Mouse brain endothelial cells isolated by CD31 sorting compared with whole brain tissue (1 to 507 of 4060)

Endothelial cells were magnetically sorted with CD31 beads from dissociated brains of 3-month-old mice and compared with whole-brain homogenates from mice of the same age. Because the two samples are different materials, the comparison shows which proteins the sorting enriches or depletes, not a regulated response.

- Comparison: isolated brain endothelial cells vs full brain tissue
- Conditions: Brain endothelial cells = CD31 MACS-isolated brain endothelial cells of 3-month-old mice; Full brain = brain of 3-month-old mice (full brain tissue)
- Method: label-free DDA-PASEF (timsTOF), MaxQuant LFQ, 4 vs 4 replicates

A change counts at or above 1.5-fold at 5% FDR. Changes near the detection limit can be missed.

Of 5604 proteins tested, 2029 were higher and 2031 lower in “Brain endothelial cells” than in “Full brain”.

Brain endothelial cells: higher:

| Gene | Fold change | Consistent replicates |
| --- | --- | --- |
| Enpep | 1700× | 4/4 |
| Nes | 1100× | 4/4 |
| H1-2 | 980× | 4/4 |
| Nos3 | 870× | 4/4 |
| Cavin2 | 720× | 4/4 |
| Clic5 | 690× | 4/4 |
| Ccdc141 | 630× | 4/4 |
| Synm | 600× | 4/4 |
| Cobll1 | 530× | 4/4 |
| Macroh2a1 | 490× | 4/4 |
| Dock6 | 480× | 4/4 |
| Lamc1 | 460× | 4/4 |
| Lamb2 | 420× | 4/4 |
| Dysf | 410× | 4/4 |
| Cavin3 | 290× | 4/4 |
| Ocln | 260× | 4/4 |
| Anxa1 | 250× | 4/4 |
| Gbp2 | 240× | 4/4 |
| Abcc4 | 230× | 4/4 |
| Krt18 | 230× | 4/4 |
| Ifit1 | 220× | 4/4 |
| Tns2 | 220× | 4/4 |
| Arhgap31 | 200× | 4/4 |
| Xdh | 200× | 4/4 |
| Slco1a4 | 160× | 4/4 |
| Uaca | 150× | 4/4 |
| Rasip1 | 150× | 4/4 |
| Gbp7 | 140× | 4/4 |
| Trim25 | 140× | 4/4 |
| Myof | 140× | 4/4 |
| Adgrf5 | 120× | 4/4 |
| Top2b | 120× | 4/4 |
| Gbp3 | 120× | 4/4 |
| Fgd5 | 120× | 4/4 |
| Vwf | 110× | 4/4 |
| Fmo1 | 110× | 4/4 |
| S100a8 | 110× | 4/4 |
| Jcad | 100× | 4/4 |
| Svil | 100× | 4/4 |
| Sun1 | 100× | 4/4 |
| Des | 97× | 4/4 |
| Eogt | 97× | 4/4 |
| Itga7 | 95× | 4/4 |
| Ly6c1/Ly6c2 | 88× | 4/4 |
| Hmgcs2 | 87× | 4/4 |
| Cgnl1 | 86× | 4/4 |
| Lima1 | 84× | 4/4 |
| Syne2 | 84× | 4/4 |
| Plod1 | 78× | 4/4 |
| Fmo2 | 78× | 4/4 |
| Esam | 76× | 4/4 |
| Ly75 | 76× | 4/4 |
| Kcnj13 | 72× | 4/4 |
| Abcb1a | 70× | 4/4 |
| Kank2 | 69× | 4/4 |
| Lbr | 69× | 4/4 |
| Itga1 | 67× | 4/4 |
| Slc4a2 | 67× | 4/4 |
| Rigi | 65× | 4/4 |
| Slfn5 | 64× | 4/4 |
| Pdlim7 | 63× | 4/4 |
| Stag1 | 63× | 4/4 |
| Tgm2 | 61× | 4/4 |
| Alpl | 61× | 4/4 |
| Man2a1 | 60× | 4/4 |
| Tap2 | 60× | 4/4 |
| Serpinb6b | 59× | 4/4 |
| H1-1 | 58× | 4/4 |
| Atp11c | 58× | 4/4 |
| Mpo | 57× | 4/4 |
| Vwa1 | 55× | 4/4 |
| Flnb | 54× | 4/4 |
| Hmgb2 | 52× | 4/4 |
| Ace2 | 50× | 4/4 |
| Ppfibp1 | 50× | 4/4 |
| Hspa12b | 50× | 4/4 |
| Baz1b | 48× | 4/4 |
| Tgfb1i1 | 48× | 4/4 |
| Fkbp9 | 48× | 4/4 |
| Gbp5 | 47× | 4/4 |
| Tmod3 | 47× | 4/4 |
| Pld4 | 46× | 4/4 |
| Dpp4 | 45× | 4/4 |
| Anks1a | 44× | 4/4 |
| H2-K1 | 44× | 4/4 |
| Pecam1 | 43× | 4/4 |
| Ahnak | 43× | 4/4 |
| Psmb8 | 42× | 4/4 |
| Cav1 | 41× | 4/4 |
| Cavin1 | 41× | 4/4 |
| Lama5 | 41× | 4/4 |
| Sorbs3 | 40× | 4/4 |
| H1-4 | 40× | 4/4 |
| Colgalt1 | 39× | 4/4 |
| Kank3 | 39× | 4/4 |
| Pgm5 | 39× | 4/4 |
| Capg | 38× | 4/4 |
| Lpcat3 | 38× | 4/4 |
| Vrk1 | 38× | 4/4 |
| Lsr | 37× | 4/4 |
| Pon3 | 37× | 4/4 |
| H1-5 | 36× | 4/4 |
| H4c1 | 36× | 4/4 |
| Rdh5 | 36× | 4/4 |
| Impdh1 | 35× | 4/4 |
| Limd1 | 35× | 4/4 |
| Sec11a | 35× | 4/4 |
| Ehd2 | 33× | 4/4 |
| Rai14 | 33× | 4/4 |
| Isg15 | 33× | 4/4 |
| Casq2 | 32× | 4/4 |
| S100a11 | 32× | 4/4 |
| Itga6 | 32× | 4/4 |
| Chdh | 32× | 4/4 |
| Snap23 | 32× | 4/4 |
| Sun2 | 32× | 4/4 |
| Ptgis | 32× | 4/4 |
| Iqgap1 | 31× | 4/4 |
| Tjp1 | 31× | 4/4 |
| Afap1l2 | 29× | 4/4 |
| Map3k20 | 28× | 4/4 |
| Thoc1 | 28× | 4/4 |
| Clic6 | 28× | 4/4 |
| Cenpv | 27× | 4/4 |
| Esyt1 | 27× | 4/4 |
| Csrp2 | 27× | 4/4 |

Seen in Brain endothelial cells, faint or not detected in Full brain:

| Symbol | Replicates detected |
| --- | --- |
| H1-3 | 4/4 |
| Aqp1 | 4/4 |
| Dnttip2 | 4/4 |
| Nop9 | 4/4 |
| Fcgrt | 4/4 |
| Slco1a6 | 4/4 |
| Lsm5 | 4/4 |
| Chil3 | 4/4 |
| Hist2h2aa1/H2ac20 | 4/4 |
| Degs2 | 4/4 |
| Ctsc | 4/4 |
| Parp3 | 4/4 |
| Cldn5 | 4/4 |
| Mul1 | 4/4 |
| Lims2 | 4/4 |
| Higd1b | 4/4 |
| Phip | 4/4 |
| Ifitm3 | 4/4 |
| Nfya | 4/4 |
| Elovl5 | 4/4 |
| Tbc1d2 | 4/4 |
| Tuba1c | 4/4 |
| Lcn2 | 4/4 |
| Mfsd2a | 4/4 |
| Sp100 | 4/4 |
| Fmnl3 | 4/4 |
| Cav2 | 4/4 |
| Znf800 | 4/4 |
| Itga4 | 4/4 |
| Cdc40 | 4/4 |
| Cbln1 | 4/4 |
| Chd2 | 4/4 |
| Slc22a8 | 4/4 |
| Mcfd2 | 4/4 |
| Tor3a | 4/4 |
| Arap3 | 4/4 |
| Tspan13 | 4/4 |
| Erg | 4/4 |
| Tinagl1 | 4/4 |
| Ltf | 4/4 |
| Sting1 | 4/4 |
| Dpy19l4 | 4/4 |
| Clec2d | 4/4 |
| Rac2 | 4/4 |
| Alox5ap | 4/4 |
| Nrm | 4/4 |
| Sigirr | 4/4 |
| Itm2a | 4/4 |
| Rbpms | 4/4 |
| Dnah5 | 4/4 |
| Yipf4 | 4/4 |
| Trpv4 | 4/4 |
| Ggt1 | 4/4 |
| Ndufa4l2 | 4/4 |
| Igtp | 4/4 |
| Stx3 | 4/4 |
| Slc19a3 | 4/4 |
| Unc93b1 | 4/4 |
| Mpv17 | 4/4 |
| Calml4 | 4/4 |
| Adcy4 | 4/4 |
| Folr1 | 4/4 |
| Bak1 | 4/4 |
| Itga5 | 4/4 |
| Arhgef15 | 4/4 |
| Tlr3 | 4/4 |
| Npc1 | 4/4 |
| Tmed3 | 4/4 |
| Ctsg | 4/4 |
| Aif1l | 4/4 |
| Taf5 | 4/4 |
| Vamp8 | 4/4 |
| Gimap4 | 4/4 |
| Mndal | 4/4 |
| Gsdmd | 4/4 |
| Casp7 | 4/4 |
| Sbspon | 4/4 |
| Hspg2 | 4/4 |
| Iigp1 | 4/4 |
| Rsph4a | 4/4 |
| Adgre5 | 4/4 |
| Tmem115 | 4/4 |
| Ramp2 | 4/4 |
| Znf148 | 4/4 |
| Plod3 | 4/4 |
| Syngr2 | 4/4 |
| Golm1 | 4/4 |
| Paqr5 | 4/4 |
| Exosc6 | 4/4 |
| Rif1 | 4/4 |
| Polk | 4/4 |
| Rflnb | 4/4 |
| Psmb10 | 4/4 |
| Acvrl1 | 4/4 |
| Atp13a5 | 4/4 |
| Itprid2 | 4/4 |
| Odf2 | 4/4 |
| Col4a1 | 4/4 |
| Xaf1 | 4/4 |
| Fblim1 | 4/4 |
| Nop10 | 4/4 |
| Afap1l1 | 4/4 |
| Shroom4 | 4/4 |
| Snrnp27 | 4/4 |
| Mmp9 | 4/4 |
| Irag1 | 4/4 |
| Acer2 | 4/4 |
| Alox12 | 4/4 |
| Fxyd5 | 4/4 |
| Col4a2 | 4/4 |
| Nemp1 | 4/4 |
| Nedd1 | 4/4 |
| Echdc3 | 4/4 |
| Cetn3 | 4/4 |
| Tgfbr2 | 4/4 |
| Naalad2 | 4/4 |
| Ceacam1 | 4/4 |
| Micu2 | 4/4 |
| She | 4/4 |
| Wtap | 4/4 |
| Dut | 4/4 |
| Ptgr1 | 4/4 |
| Plekhf2 | 4/4 |
| Cracr2b | 4/4 |
| Znf185 | 4/4 |
| Tmed1 | 4/4 |
| Dtx3l | 4/4 |

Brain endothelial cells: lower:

| Gene name | Fold change | Consistent replicates |
| --- | --- | --- |
| Dpysl4 | 4100× | 3/3 |
| Nefh | 2000× | 3/3 |
| Bsn | 1800× | 4/4 |
| Dpysl5 | 1300× | 4/4 |
| Gad1 | 1100× | 4/4 |
| Adam22 | 960× | 4/4 |
| Amph | 930× | 4/4 |
| Ina | 790× | 4/4 |
| Camkv | 780× | 4/4 |
| Septin3 | 770× | 4/4 |
| Pclo | 680× | 3/3 |
| Nefl | 600× | 4/4 |
| Stx1a | 580× | 4/4 |
| Ptprd | 540× | 4/4 |
| Gria2 | 540× | 4/4 |
| Lgi1 | 520× | 4/4 |
| Syngap1 | 500× | 4/4 |
| Nrcam | 480× | 4/4 |
| Cadps | 460× | 4/4 |
| Ncam2 | 450× | 3/3 |
| Nfasc | 450× | 4/4 |
| Ap3b2 | 390× | 4/4 |
| Anks1b | 390× | 2/2 |
| Rap1gap | 370× | 3/3 |
| Nefm | 360× | 4/4 |
| Gria3 | 360× | 2/2 |
| Pde1b | 360× | 4/4 |
| Kif5c | 340× | 4/4 |
| Gad2 | 340× | 2/2 |
| Kiaa0513 | 330× | 4/4 |
| Cadm2 | 310× | 4/4 |
| Slc17a7 | 290× | 4/4 |
| Itpka | 260× | 2/2 |
| Akap5 | 260× | 3/3 |
| Tnr | 250× | 4/4 |
| Arhgap44 | 250× | 3/3 |
| Sult4a1 | 240× | 3/3 |
| Cntn2 | 230× | 4/4 |
| Dpp10 | 230× | 4/4 |
| Rph3a | 220× | 2/2 |
| Ermn | 220× | 4/4 |
| Dnajc6 | 220× | 4/4 |
| Vcan | 210× | 4/4 |
| Synpo | 200× | 4/4 |
| Psd3 | 190× | 4/4 |
| Arfgef3 | 190× | 2/2 |
| Hpcal4 | 190× | 4/4 |
| Pak1 | 180× | 4/4 |
| Ppfia3 | 180× | 4/4 |
| Ank3 | 170× | 4/4 |
| Sv2b | 160× | 4/4 |
| Bcat1 | 160× | 4/4 |
| Dlg2 | 160× | 4/4 |
| Prkce | 160× | 4/4 |
| Add2 | 150× | 3/3 |
| Anln | 150× | 3/3 |
| Astn1 | 150× | 4/4 |
| Madd | 150× | 4/4 |
| Slc6a17 | 140× | 4/4 |
| Nectin1 | 140× | 2/2 |
| Dip2c | 130× | 4/4 |
| Dmtn | 130× | 4/4 |
| Bcan | 130× | 4/4 |
| Cpne6 | 120× | 4/4 |
| Adgrl1 | 120× | 2/2 |
| Gpm6b | 120× | 4/4 |
| Actr3b | 120× | 3/3 |
| Ptprz1 | 120× | 4/4 |
| Hpca | 120× | 3/3 |
| Crym | 110× | 4/4 |
| Adam23 | 110× | 2/2 |
| Map2 | 110× | 4/4 |
| Gria1 | 110× | 4/4 |
| Sh3gl2 | 110× | 4/4 |
| Ca8 | 110× | 4/4 |
| Snca | 110× | 4/4 |
| Kif1a | 100× | 4/4 |
| Cyria | 100× | 4/4 |
| Apba1 | 98× | 3/3 |
| Map6 | 97× | 4/4 |
| Stxbp5l | 96× | 3/3 |
| Gnb5 | 96× | 4/4 |
| Bcr | 95× | 4/4 |
| Pip5k1c | 93× | 4/4 |
| Mtcl3 | 92× | 4/4 |
| Gnaz | 90× | 4/4 |
| Crmp1 | 90× | 4/4 |
| Plxna1 | 89× | 4/4 |
| Sgip1 | 88× | 4/4 |
| Camkk2 | 86× | 3/3 |
| Agap2 | 83× | 4/4 |
| Slc6a5 | 78× | 3/3 |
| Prkcg | 77× | 4/4 |
| Ncan | 75× | 2/2 |
| Cacna1a | 74× | 2/2 |
| Arhgap32 | 74× | 3/3 |
| Pde10a | 72× | 2/2 |
| Sptbn2 | 71× | 4/4 |
| Fbxl16 | 71× | 2/2 |
| Nrxn1 | 70× | 4/4 |
| Syn2 | 69× | 4/4 |
| Ablim2 | 69× | 3/3 |
| Slc8a2 | 69× | 4/4 |
| Grid2 | 69× | 2/2 |
| Mapt | 68× | 4/4 |
| Srgap3 | 68× | 4/4 |
| Syn1 | 67× | 4/4 |
| Ppm1e | 67× | 4/4 |
| Camk4 | 67× | 4/4 |
| Rasal1 | 66× | 4/4 |
| Adcy5 | 63× | 4/4 |
| Dock3 | 62× | 2/2 |
| Ap3m2 | 62× | 4/4 |
| Zer1 | 62× | 2/2 |
| Rab3b | 62× | 3/3 |
| Tubb3 | 62× | 4/4 |
| Stxbp5 | 61× | 4/4 |
| Ncam1 | 60× | 4/4 |
| Bcas1 | 60× | 4/4 |
| Eef1a2 | 59× | 4/4 |
| Cnrip1 | 58× | 4/4 |
| Snph | 58× | 4/4 |
| Cplx2 | 57× | 4/4 |
| Nol3 | 57× | 2/2 |
| Pcsk1n | 57× | 3/3 |
| Gpr158 | 56× | 3/3 |
| Ncdn | 55× | 4/4 |

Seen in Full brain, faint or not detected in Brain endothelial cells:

| Gene | Replicates detected |
| --- | --- |
| Nrgn | 4/4 |
| Gap43 | 4/4 |
| Ksr2 | 4/4 |
| Pdxp | 4/4 |
| Rab3c | 4/4 |
| Ndrg4 | 4/4 |
| Lgi4 | 4/4 |
| Gng13 | 4/4 |
| Plppr3 | 4/4 |
| Akap11 | 4/4 |
| Mtcl1 | 4/4 |
| Chd5 | 4/4 |
| Atcay | 4/4 |
| Polr3d | 4/4 |
| Icam5 | 4/4 |
| Mpp3 | 4/4 |
| Kcna2 | 4/4 |
| Dlgap2 | 4/4 |
| Tuba8 | 4/4 |
| Gnal | 4/4 |
| Pcp2 | 4/4 |
| Syn3 | 4/4 |
| Stk32c | 4/4 |
| Cacng3 | 4/4 |
| Wipf3 | 4/4 |
| Slc17a6 | 4/4 |
| Rwdd1 | 4/4 |
| Necab2 | 4/4 |
| Pcsk2 | 4/4 |
| Map6d1 | 4/4 |
| Slc30a3 | 4/4 |
| Cacng2 | 4/4 |
| Plcxd3 | 4/4 |
| Cplx3 | 4/4 |
| Mapk10 | 4/4 |
| Stum | 4/4 |
| Brsk1 | 4/4 |
| Adam11 | 4/4 |
| Fgf12 | 4/4 |
| Prune2 | 4/4 |
| Cnr1 | 4/4 |
| Prrt3 | 4/4 |
| Plppr2 | 4/4 |
| Dennd4a | 4/4 |
| Necab1 | 4/4 |
| Btbd8 | 4/4 |
| Rundc3a | 4/4 |
| Slc7a14 | 4/4 |
| Gabrb2 | 4/4 |
| Rims1 | 4/4 |
| Rac3 | 4/4 |
| Shisa7 | 4/4 |
| Nlgn3 | 4/4 |
| Gabrb3 | 4/4 |
| Efnb3 | 4/4 |
| Ache | 4/4 |
| Sv2c | 4/4 |
| Fmn2 | 4/4 |
| Coq3 | 4/4 |
| Grm5 | 4/4 |
| Cdk18 | 4/4 |
| Cd99l2 | 4/4 |
| Syt12 | 4/4 |
| Gpr37 | 4/4 |
| Adcy1 | 4/4 |
| Rimbp2 | 4/4 |
| Marcksl1 | 4/4 |
| Diras1 | 4/4 |
| Ankrd63 | 4/4 |
| Lbh | 4/4 |
| Sez6l | 4/4 |
| Rims3 | 4/4 |
| Lgi2 | 4/4 |
| Smpd3 | 4/4 |
| Lrrc7 | 4/4 |
| Lhfpl4 | 4/4 |
| Clvs1 | 4/4 |
| Ccdc177 | 4/4 |
| Ptprt | 4/4 |
| Inpp5j | 4/4 |
| Camta2 | 4/4 |
| Slc6a7 | 4/4 |
| Rab15 | 4/4 |
| Clip3 | 4/4 |
| Cpeb4 | 4/4 |
| Brinp1 | 4/4 |
| Evi2a | 4/4 |
| Lmtk3 | 4/4 |
| Rabggtb | 4/4 |
| Tesc | 4/4 |
| Ralbp1 | 4/4 |
| Prph | 4/4 |
| Rabif | 4/4 |
| Pgbd5 | 4/4 |
| Shisa4 | 4/4 |
| Shisa6 | 4/4 |
| Gprin3 | 4/4 |
| Lrrc4b | 4/4 |
| Adcy2 | 4/4 |
| Gabra3 | 4/4 |
| Ttc9b | 4/4 |
| Prrt1 | 4/4 |
| Matk | 4/4 |
| Cacna1e | 4/4 |
| Prr36 | 4/4 |
| Gabrb1 | 4/4 |
| Ksr1 | 4/4 |
| Spire1 | 4/4 |
| Herc2 | 4/4 |
| Tmem178b | 4/4 |
| Wnk2 | 4/4 |
| Grm7 | 4/4 |
| Aatk | 4/4 |
| Pmch | 4/4 |
| Cda | 4/4 |
| Cpne7 | 4/4 |
| Kiaa1549 | 4/4 |
| Prkab2 | 4/4 |
| Rundc3b | 4/4 |
| Csdc2 | 4/4 |
| Rell2 | 4/4 |
| Cstf2 | 4/4 |
| Thtpa | 4/4 |
| Rgs8 | 4/4 |
| Dbndd1 | 4/4 |
| Ano8 | 4/4 |
| Svop | 4/4 |

Proteins higher in the sorted cells include the endothelial nitric oxide synthase Nos3, the tight-junction protein occludin, the blood–brain barrier transporters Slco1a4 and Abcc4, caveolae proteins Cavin2 and Cavin3, and basement-membrane laminins. Nestin and synemin are also enriched, which may partly reflect co-isolated pericytes. Neuronal and synaptic proteins such as neurofilaments, bassoon, piccolo, Gad1/Gad2 and glutamate receptors are strongly depleted. Chil3 points to some co-sorted myeloid cells, since CD31 is also carried by leukocytes.